**Minichromosome maintenance complex component 3 associated protein (MCM3AP) in Sus scrofa [A0A4X1T3X4]**

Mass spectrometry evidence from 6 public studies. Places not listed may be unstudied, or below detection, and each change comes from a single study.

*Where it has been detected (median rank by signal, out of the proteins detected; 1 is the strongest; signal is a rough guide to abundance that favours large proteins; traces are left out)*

granulosa cells | #1600 of 3700 (2 studies, 1300 to 1900)
right ventricle | #3000 of 5000 (1 study)
pancreatic ductal organoids | #4400 of 8300 (1 study)
pancreas | #4100 of 6500 (2 studies, 3500 to 4700)